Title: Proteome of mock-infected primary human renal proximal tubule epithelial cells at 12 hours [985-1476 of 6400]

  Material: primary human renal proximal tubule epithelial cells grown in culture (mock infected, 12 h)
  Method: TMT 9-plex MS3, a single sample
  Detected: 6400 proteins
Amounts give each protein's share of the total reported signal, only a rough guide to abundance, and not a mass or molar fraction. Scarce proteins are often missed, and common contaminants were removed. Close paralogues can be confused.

rank	gene	abundance (%)
985	LUZP1	0.023
986	PSMC1	0.023
987	ANXA3	0.023
988	AGK	0.023
989	MYO5A	0.023
990	NOMO2	0.023
991	MYO1D	0.023
992	SRPRB	0.023
993	HTATSF1	0.023
994	TPD52L2	0.023
995	CAMSAP1	0.023
996	MSH2	0.023
997	RSL1D1	0.023
998	PAK2	0.023
999	PRKAR2A	0.023
1000	MAIP1	0.023
1001	PSMC6	0.023
1002	NOP56	0.023
1003	PUF60	0.023
1004	SLTM	0.023
1005	PRKAA1	0.023
1006	GPD2	0.023
1007	FKBP3	0.023
1008	STUB1	0.023
1009	FAH	0.023
1010	RNPEP	0.023
1011	MARK2	0.023
1012	STOM	0.023
1013	BASP1	0.023
1014	PTPRJ	0.023
1015	LRRC59	0.023
1016	SFXN1	0.023
1017	ARSB	0.023
1018	RPL23	0.023
1019	SHTN1	0.023
1020	NUP153	0.023
1021	MAGED2	0.023
1022	MYO9B	0.023
1023	CYFIP2	0.022
1024	PAFAH1B3	0.022
1025	PICALM	0.022
1026	PARD3	0.022
1027	EEF1B2	0.022
1028	ANXA11	0.022
1029	COPG2	0.022
1030	DPP3	0.022
1031	NSDHL	0.022
1032	CEP170	0.022
1033	CHMP1B	0.022
1034	MTOR	0.022
1035	ME1	0.022
1036	RHOA	0.022
1037	ME2	0.022
1038	NUDT5	0.022
1039	IMPA1	0.022
1040	USP10	0.022
1041	PML	0.022
1042	CNPY3	0.022
1043	FYCO1	0.022
1044	FAM98A	0.022
1045	CALU	0.022
1046	DNAJC10	0.022
1047	MTR	0.022
1048	PLXNB2	0.022
1049	CLIC1	0.022
1050	RHEB	0.022
1051	STRN3	0.022
1052	GBF1	0.022
1053	MYO5B	0.022
1054	PLOD1	0.022
1055	EEF1E1	0.022
1056	MIA2	0.022
1057	TM9SF1	0.022
1058	KIF5A	0.022
1059	HMGN1	0.022
1060	DYNLRB1	0.022
1061	SPECC1L	0.022
1062	EPHA2	0.022
1063	ERAP1	0.022
1064	KLC2	0.022
1065	USP8	0.022
1066	UMPS	0.022
1067	NUFIP2	0.022
1068	OPA1	0.022
1069	PTPA	0.021
1070	HSPG2	0.021
1071	COPS5	0.021
1072	SRP72	0.021
1073	STMN1	0.021
1074	ERBIN	0.021
1075	DYNC1LI1	0.021
1076	MAGT1	0.021
1077	HMOX1	0.021
1078	SAE1	0.021
1079	TBCE	0.021
1080	YWHAB	0.021
1081	CRYAB	0.021
1082	DLG1	0.021
1083	VBP1	0.021
1084	LMCD1	0.021
1085	HIBCH	0.021
1086	PDLIM1	0.021
1087	FXR1	0.021
1088	TOMM40	0.021
1089	MAT2B	0.021
1090	RBM28	0.021
1091	BSG	0.021
1092	SSRP1	0.021
1093	CLTA	0.021
1094	UNC45A	0.021
1095	HIP1R	0.021
1096	ITGA6	0.021
1097	RPS14	0.021
1098	ABCF2	0.021
1099	PAK1	0.021
1100	LARP1	0.021
1101	DKC1	0.021
1102	DDX23	0.021
1103	INF2	0.021
1104	PTGR1	0.021
1105	LGMN	0.021
1106	SGPL1	0.021
1107	SLC25A13	0.021
1108	ETHE1	0.021
1109	RPL22L1	0.021
1110	NDUFV1	0.021
1111	ALDH2	0.021
1112	AIMP2	0.021
1113	MAP2K2	0.021
1114	BAZ1B	0.021
1115	CUL4A	0.021
1116	SART3	0.021
1117	ETFDH	0.021
1118	ADAM10	0.021
1119	MRPS22	0.021
1120	VWA8	0.021
1121	LAD1	0.021
1122	PPP6C	0.021
1123	SNRPD2	0.021
1124	PDLIM7	0.02
1125	GTPBP4	0.02
1126	MTA2	0.02
1127	VPS39	0.02
1128	SLC3A2	0.02
1129	AP2A2	0.02
1130	AKAP8	0.02
1131	ASS1	0.02
1132	MGLL	0.02
1133	NDUFB1	0.02
1134	GOLGA2	0.02
1135	LYPLA1	0.02
1136	PURA	0.02
1137	FUBP3	0.02
1138	PHGDH	0.02
1139	KIF2A	0.02
1140	SMARCC2	0.02
1141	MLEC	0.02
1142	ALDH1A3	0.02
1143	ARFGAP2	0.02
1144	STK24	0.02
1145	SERPINE2	0.02
1146	EVPL	0.02
1147	PRPF31	0.02
1148	MYEF2	0.02
1149	RABEP1	0.02
1150	ELOB	0.02
1151	CRYZL1	0.02
1152	SEC24C	0.02
1153	PDS5A	0.02
1154	DGLUCY	0.02
1155	USP15	0.02
1156	WASHC5	0.02
1157	SLFN5	0.02
1158	CHMP5	0.02
1159	PSMD13	0.02
1160	ZNF326	0.02
1161	TMPO	0.02
1162	COTL1	0.02
1163	MTPN	0.02
1164	CCDC124	0.02
1165	IGF2BP3	0.02
1166	SNX5	0.02
1167	STAT3	0.02
1168	YAP1	0.02
1169	SPTLC1	0.02
1170	SPAG9	0.02
1171	GIGYF2	0.02
1172	ELAVL1	0.02
1173	HTATIP2	0.02
1174	PDZK1	0.02
1175	ARHGEF1	0.02
1176	CUL3	0.02
1177	DERA	0.019
1178	CDC37	0.019
1179	SSBP1	0.019
1180	CHMP2B	0.019
1181	FCHO2	0.019
1182	MICAL3	0.019
1183	THOC2	0.019
1184	RETSAT	0.019
1185	EXOSC10	0.019
1186	IGF2BP2	0.019
1187	ATM	0.019
1188	STK10	0.019
1189	PLOD3	0.019
1190	PSME2	0.019
1191	MCM3	0.019
1192	EXOC1	0.019
1193	GPS1	0.019
1194	PDS5B	0.019
1195	TGFBI	0.019
1196	ZNF622	0.019
1197	PHPT1	0.019
1198	FTSJ3	0.019
1199	PTK2	0.019
1200	SUPT5H	0.019
1201	NUCB1	0.019
1202	TXNL1	0.019
1203	TMOD3	0.019
1204	PCK2	0.019
1205	SAMM50	0.019
1206	ASNS	0.019
1207	CCDC25	0.019
1208	GULP1	0.019
1209	PDXDC1	0.019
1210	NUP98	0.019
1211	H0YHG0	0.019
1212	BROX	0.019
1213	PUM1	0.019
1214	C16orf62	0.019
1215	BZW1	0.019
1216	FUS	0.019
1217	MYH14	0.019
1218	NEMF	0.019
1219	SRI	0.019
1220	DSTN	0.019
1221	SMARCA5	0.019
1222	HNRNPUL1	0.019
1223	CUL4B	0.019
1224	MRPL39	0.019
1225	CIAPIN1	0.019
1226	COPS3	0.019
1227	ATP11A	0.019
1228	EIF4E	0.019
1229	IGFBP7	0.019
1230	SRRM2	0.019
1231	GNL3	0.019
1232	ALCAM	0.019
1233	TTLL12	0.019
1234	FDXR	0.019
1235	MIX23	0.019
1236	CLPX	0.019
1237	ADAM17	0.019
1238	PIP4K2B	0.019
1239	RB1	0.019
1240	OAT	0.019
1241	SPART	0.019
1242	SNTB1	0.019
1243	COX17	0.019
1244	RCN2	0.019
1245	ACAD11	0.018
1246	PSMA6	0.018
1247	DNM2	0.018
1248	NLN	0.018
1249	SUGP2	0.018
1250	DNAJC3	0.018
1251	SH3GL1	0.018
1252	MTDH	0.018
1253	IST1	0.018
1254	CNPY2	0.018
1255	IKBIP	0.018
1256	NUCB2	0.018
1257	TARDBP	0.018
1258	TSR1	0.018
1259	RFK	0.018
1260	SNX12	0.018
1261	ARPC1A	0.018
1262	LAMP1	0.018
1263	DYNC1I2	0.018
1264	SNX3	0.018
1265	ARFGAP3	0.018
1266	HMGA2	0.018
1267	PSMA3	0.018
1268	MRPL45	0.018
1269	SRPRA	0.018
1270	NUP107	0.018
1271	ADNP	0.018
1272	SLC25A12	0.018
1273	NDUFS5	0.018
1274	SDSL	0.018
1275	CCDC47	0.018
1276	CUL2	0.018
1277	ATP6V1D	0.018
1278	VAV2	0.018
1279	H6PD	0.018
1280	WASF2	0.018
1281	SKP1	0.018
1282	RNF40	0.018
1283	GFM1	0.018
1284	TRIP10	0.018
1285	AKR7A2	0.018
1286	SPATA20	0.018
1287	PRDX4	0.018
1288	BMP2K	0.018
1289	PRRC1	0.018
1290	GUK1	0.018
1291	MAP4K4	0.018
1292	KIF21A	0.018
1293	UBE2N	0.018
1294	GALK2	0.018
1295	THRAP3	0.018
1296	EDF1	0.018
1297	RPAP3	0.018
1298	VAMP8	0.018
1299	U2SURP	0.018
1300	ANKHD1	0.018
1301	SNU13	0.018
1302	EIF3F	0.018
1303	DNAJC8	0.018
1304	MIPEP	0.018
1305	HTRA1	0.018
1306	PSMD7	0.018
1307	CAPZA2	0.018
1308	PARP14	0.018
1309	RAB3GAP2	0.018
1310	TXNRD2	0.018
1311	MYH11	0.018
1312	ZC3H7A	0.018
1313	ADIRF	0.018
1314	SLC25A6	0.018
1315	NPEPL1	0.018
1316	APPL1	0.018
1317	DDX27	0.018
1318	PRPF19	0.018
1319	HGD	0.018
1320	DENND4C	0.018
1321	NFKB1	0.018
1322	WDR82	0.018
1323	VPS8	0.018
1324	CLN5	0.018
1325	RHOC	0.018
1326	PDLIM5	0.017
1327	HSD17B10	0.017
1328	ANP32B	0.017
1329	LMAN1	0.017
1330	DLAT	0.017
1331	THY1	0.017
1332	RPS27L	0.017
1333	DIABLO	0.017
1334	COLGALT1	0.017
1335	NT5E	0.017
1336	FKBP10	0.017
1337	SERPINB9	0.017
1338	AK1	0.017
1339	HOMER3	0.017
1340	RAP1GDS1	0.017
1341	RAB10	0.017
1342	PALS1	0.017
1343	SWAP70	0.017
1344	NIPSNAP2	0.017
1345	TAOK1	0.017
1346	TNPO1	0.017
1347	CCDC6	0.017
1348	PCBD1	0.017
1349	THOP1	0.017
1350	LAMTOR1	0.017
1351	GRB2	0.017
1352	TRIP12	0.017
1353	ADAM9	0.017
1354	AP1G1	0.017
1355	PTPN23	0.017
1356	DNMT1	0.017
1357	MICAL2	0.017
1358	SEPT10	0.017
1359	IPO7	0.017
1360	TBC1D9B	0.017
1361	AHCYL2	0.017
1362	ENAH	0.017
1363	EML2	0.017
1364	MCM6	0.017
1365	UBLCP1	0.017
1366	EIF4H	0.017
1367	MRPS5	0.017
1368	EPB41L3	0.017
1369	AGO2	0.017
1370	ABCF1	0.017
1371	MRPL11	0.017
1372	ZC3H15	0.017
1373	TFPI2	0.017
1374	RRAS2	0.017
1375	CISD1	0.017
1376	CSTF3	0.017
1377	PRPH	0.017
1378	UBA2	0.017
1379	DNAJB1	0.017
1380	FKBP1A	0.017
1381	RABGAP1	0.017
1382	HAGH	0.017
1383	SETD3	0.017
1384	PSMD9	0.017
1385	ERLIN2	0.017
1386	CCDC88A	0.017
1387	FMR1	0.017
1388	UBE3A	0.017
1389	PIN1	0.017
1390	PHLDB2	0.017
1391	AFDN	0.017
1392	COX5B	0.017
1393	SLC25A22	0.017
1394	EXOC4	0.017
1395	ALDH1B1	0.017
1396	RPL18	0.017
1397	HMOX2	0.017
1398	LCMT1	0.017
1399	APOL2	0.017
1400	AHSA1	0.017
1401	POFUT1	0.017
1402	BLVRB	0.017
1403	SMARCA4	0.017
1404	ARL8A	0.017
1405	ZFR	0.017
1406	UBE2Z	0.017
1407	GLO1	0.017
1408	APMAP	0.017
1409	USP24	0.017
1410	FNBP1L	0.017
1411	ITSN2	0.017
1412	U2AF2	0.017
1413	PRKACA	0.017
1414	GEMIN5	0.017
1415	FMNL2	0.017
1416	ARHGAP18	0.017
1417	NAXE	0.017
1418	SSH3	0.016
1419	SRFBP1	0.016
1420	ATRX	0.016
1421	SMAP1	0.016
1422	RBM25	0.016
1423	EPS15L1	0.016
1424	ZC3H18	0.016
1425	SRSF4	0.016
1426	GBP2	0.016
1427	WDR91	0.016
1428	LIMS1	0.016
1429	BCAP29	0.016
1430	CEMIP2	0.016
1431	ECH1	0.016
1432	BIRC6	0.016
1433	PPM1G	0.016
1434	SNAP23	0.016
1435	VCAM1	0.016
1436	CRIP2	0.016
1437	VASP	0.016
1438	PEX11B	0.016
1439	SERPINB1	0.016
1440	PBK	0.016
1441	NUP50	0.016
1442	PNPT1	0.016
1443	SEC22B	0.016
1444	MRPS27	0.016
1445	ELMO2	0.016
1446	ABCC4	0.016
1447	GGT1	0.016
1448	FKBP9	0.016
1449	JAK1	0.016
1450	TRIO	0.016
1451	CPSF1	0.016
1452	ACSL3	0.016
1453	NEK9	0.016
1454	H2AC21	0.016
1455	PFDN5	0.016
1456	S100A1	0.016
1457	PLS1	0.016
1458	REPS1	0.016
1459	ATP6V0D1	0.016
1460	PDIA5	0.016
1461	ANO10	0.016
1462	ATP13A1	0.016
1463	GGA1	0.016
1464	STAU1	0.016
1465	MPI	0.016
1466	SMG8	0.016
1467	SRP9	0.016
1468	PFDN1	0.016
1469	TCEA1	0.016
1470	G3BP2	0.016
1471	TMEM43	0.016
1472	DDX18	0.016
1473	PTPN14	0.016
1474	PDCD5	0.016
1475	PGLS	0.016
1476	NF2	0.016